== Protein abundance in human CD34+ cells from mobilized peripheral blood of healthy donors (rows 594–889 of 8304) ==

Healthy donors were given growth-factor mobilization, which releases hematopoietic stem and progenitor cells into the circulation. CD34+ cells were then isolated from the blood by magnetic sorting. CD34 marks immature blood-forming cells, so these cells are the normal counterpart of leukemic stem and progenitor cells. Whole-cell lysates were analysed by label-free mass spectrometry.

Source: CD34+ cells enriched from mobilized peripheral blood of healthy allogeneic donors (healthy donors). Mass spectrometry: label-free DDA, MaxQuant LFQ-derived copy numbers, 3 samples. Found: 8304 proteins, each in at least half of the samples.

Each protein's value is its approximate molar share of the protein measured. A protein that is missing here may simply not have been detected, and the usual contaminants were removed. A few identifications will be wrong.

SYPL1: 22 ppm; AHSA1: 22 ppm; ISYNA1: 22 ppm; ATP5MK: 22 ppm; HSPA4: 22 ppm; ATP5MJ: 22 ppm; OLA1: 22 ppm; MNDA: 22 ppm; SNX3: 22 ppm.
DAP: 21 ppm; PSMC3: 21 ppm; DDX39B: 21 ppm; SDHA: 21 ppm; ELOC: 21 ppm; RNASEH2C: 21 ppm; RTCB: 21 ppm; TMED10: 21 ppm; TXNL1: 21 ppm.
IGKC: 21 ppm; CLTC: 21 ppm; USP5: 21 ppm; ACADM: 21 ppm; SHMT2: 21 ppm; UBE2K: 21 ppm; RPA1: 21 ppm; PSMB10: 21 ppm; VAPA: 21 ppm.
PDCD6IP: 21 ppm; S100A12: 21 ppm; CRIP1: 20 ppm; IMMT: 20 ppm; ACLY: 20 ppm; CD74: 20 ppm; CAPNS1: 20 ppm; EIF2S1: 20 ppm; TIMM13: 20 ppm.
PAXX: 20 ppm; MCM2: 20 ppm; TFAM: 20 ppm; CA1: 20 ppm; SNRPA1: 20 ppm; PSAP: 20 ppm; BOLA2: 20 ppm; SAMHD1: 20 ppm; ETHE1: 20 ppm.
SNRPF: 20 ppm; PABPN1: 20 ppm; MAT2A: 20 ppm; ACP1: 20 ppm; DSTN: 20 ppm; RETN: 20 ppm; TCEA1: 20 ppm; NDUFB10: 20 ppm; CPT1A: 19 ppm.
CAPG: 19 ppm; RPL21: 19 ppm; NDUFC2: 19 ppm; NDUFV2: 19 ppm; DHFR: 19 ppm; CZIB: 19 ppm; PDCD5: 19 ppm; PSMB2: 19 ppm; PGM2: 19 ppm.
EZR: 19 ppm; NDUFB6: 19 ppm; NDUFS3: 19 ppm; DCK: 19 ppm; BTF3L4: 19 ppm; DCTN2: 19 ppm; SPTAN1: 19 ppm; MAPRE1: 19 ppm; SF3B2: 19 ppm.
ACAA2: 19 ppm; NDUFB1: 19 ppm; OTUB1: 19 ppm; NDUFA5: 19 ppm; LMAN2: 19 ppm; DLD: 19 ppm; DHX15: 19 ppm; PSMD11: 19 ppm; GCA: 19 ppm.
HMGB3: 19 ppm; ST13P4: 19 ppm; NDUFA13: 19 ppm; DKC1: 19 ppm; RPL37A: 19 ppm; SAE1: 18 ppm; SUMO1: 18 ppm; ARPP19: 18 ppm; CHCHD2: 18 ppm.
RAD23B: 18 ppm; CSE1L: 18 ppm; PSMB8: 18 ppm; HINT2: 18 ppm; GTF2I: 18 ppm; EIF2S2: 18 ppm; RNASEH2A: 18 ppm; FARSB: 18 ppm; PML: 18 ppm.
JPT2: 18 ppm; NUMA1: 18 ppm; EIF1B: 18 ppm; CDC37: 18 ppm; PRMT1: 18 ppm; FLNB: 18 ppm; UBE2D3: 18 ppm; CNPY2: 18 ppm; BLVRA: 18 ppm.
SF3B3: 18 ppm; LRRC59: 18 ppm; SF3B5: 18 ppm; CSRP1: 18 ppm; PPM1F: 18 ppm; NUCKS1: 18 ppm; CRYZ: 18 ppm; SFXN1: 18 ppm; SLC35A4: 17 ppm.
SPTBN1: 17 ppm; CNN2: 17 ppm; ANXA11: 17 ppm; RAB10: 17 ppm; EFTUD2: 17 ppm; FTH1: 17 ppm; AHNAK: 17 ppm; ARL8A: 17 ppm; UROD: 17 ppm.
DTYMK: 17 ppm; GRHPR: 17 ppm; PRPS2: 17 ppm; RSU1: 17 ppm; ZYX: 17 ppm; HK1: 17 ppm; ATOX1: 17 ppm; RARS1: 17 ppm; ALDH9A1: 17 ppm.
DENR: 17 ppm; NDUFA2: 17 ppm; GNB2: 17 ppm; UBE2M: 17 ppm; DBI: 17 ppm; IQGAP1: 17 ppm; STOML2: 17 ppm; PDAP1: 17 ppm; TIMM10: 17 ppm.
CAPN1: 16 ppm; PSMD13: 16 ppm; PPIF: 16 ppm; CYCS: 16 ppm; EIF3G: 16 ppm; NARS1: 16 ppm; UBA2: 16 ppm; MYCBP: 16 ppm; SCCPDH: 16 ppm.
RTN4: 16 ppm; PSMB4: 16 ppm; GLRX: 16 ppm; FIS1: 16 ppm; UBE2L6: 16 ppm; MTAP: 16 ppm; TARS1: 16 ppm; RBM14: 16 ppm; CGGBP1: 16 ppm.
MAGOH: 16 ppm; TMEM109: 16 ppm; SQOR: 16 ppm; CLTA: 16 ppm; RAB5A: 16 ppm; PGM1: 16 ppm; EIF4E: 16 ppm; NDUFA7: 16 ppm; PPP2CB: 16 ppm.
NDUFS1: 16 ppm; RPL29: 16 ppm; EIF6: 16 ppm; CNTNAP4: 16 ppm; HEBP1: 16 ppm; NUDT5: 16 ppm; ARHGAP1: 16 ppm; DPP7: 16 ppm; NAPA: 16 ppm.
NAXE: 16 ppm; UBE2V2: 16 ppm; PAFAH1B3: 16 ppm; DNAJC9: 16 ppm; RAB2A: 16 ppm; PRDX4: 15 ppm; DYNLRB1: 15 ppm; CTSG: 15 ppm; KARS1: 15 ppm.
HNRNPUL1: 15 ppm; VPS26A: 15 ppm; RAB5C: 15 ppm; ELMO1: 15 ppm; AIFM1: 15 ppm; NIPSNAP3A: 15 ppm; MANF: 15 ppm; TXNDC17: 15 ppm; UGP2: 15 ppm.
TWF2: 15 ppm; NNT: 15 ppm; NDUFA12: 15 ppm; SF3A1: 15 ppm; SEPTIN9: 15 ppm; PSMC5: 15 ppm; ESYT1: 15 ppm; ERP44: 15 ppm; CMPK1: 15 ppm.
SEPTIN11: 15 ppm; SSRP1: 15 ppm; PCNP: 15 ppm; FARSA: 15 ppm; GGH: 15 ppm; PFDN2: 15 ppm; PPIH: 15 ppm; XPO1: 15 ppm; SF3B1: 15 ppm.
DDB1: 15 ppm; IDH3A: 15 ppm; MGST2: 15 ppm; CBFB: 15 ppm; DDX3X: 15 ppm; SUPT16H: 15 ppm; ALDH6A1: 14 ppm; USP14: 14 ppm; RCN1: 14 ppm.
NIPSNAP1: 14 ppm; THYN1: 14 ppm; SNRNP200: 14 ppm; NDUFB4: 14 ppm; DBNL: 14 ppm; TOMM5: 14 ppm; PGRMC1: 14 ppm; VCL: 14 ppm; CCAR2: 14 ppm.
G3BP1: 14 ppm; BUB3: 14 ppm; SNRPA: 14 ppm; HP: 14 ppm; NANS: 14 ppm; SRSF10: 14 ppm; EIF3J: 14 ppm; CAND1: 14 ppm; PSMC4: 14 ppm.
PSMC1: 14 ppm; THRAP3: 14 ppm; STRAP: 14 ppm; ADA: 14 ppm; EIF3F: 14 ppm; PTPRC: 14 ppm; SCRN1: 14 ppm; CRKL: 14 ppm; LAMP2: 14 ppm.
MLEC: 14 ppm; KCNAB2: 14 ppm; RAB28: 14 ppm; NDUFB3: 14 ppm; SMAP: 14 ppm; NAGK: 14 ppm; SLC25A24: 14 ppm; RCC1: 14 ppm; VPS29: 14 ppm.
PCBD1: 14 ppm; AKR7A2: 14 ppm; PSMD3: 14 ppm; LANCL1: 14 ppm; VPS35: 14 ppm; NDUFA8: 14 ppm; ERLIN1: 14 ppm; PLPBP: 14 ppm; EIF3I: 14 ppm.
EIF3L: 14 ppm; RBM3: 14 ppm; BZW2: 13 ppm; LGALS9: 13 ppm; SRRT: 13 ppm; LRRC47: 13 ppm; TOMM22: 13 ppm; RPS15: 13 ppm; ITGB2: 13 ppm.
NHERF1: 13 ppm; NDUFAF2: 13 ppm; MTDH: 13 ppm; TBCB: 13 ppm; NDUFAB1: 13 ppm; UQCR10: 13 ppm; AIP: 13 ppm; EIF3A: 13 ppm; STX7: 13 ppm.
DDX6: 13 ppm; TARDBP: 13 ppm; NDUFB11: 13 ppm; PDLIM1: 13 ppm; HEBP2: 13 ppm; DNM1L: 13 ppm; STAT5A: 13 ppm; CLIC2: 13 ppm.